# Trifunctional purine biosynthetic protein adenosine-3 (Q59HH3) in Homo sapiens

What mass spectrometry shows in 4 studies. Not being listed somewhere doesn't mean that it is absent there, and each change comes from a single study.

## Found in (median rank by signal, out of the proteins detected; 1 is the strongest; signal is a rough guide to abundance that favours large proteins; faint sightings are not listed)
  hTERT-BJ-5ta fibroblasts [no. 960 of 2300 (1 study)]
  coronary artery smooth muscle cells [no. 1300 of 3600 (2 studies, 970 to 1700)]
  craniopharyngioma [no. 2300 of 5300 (1 study)]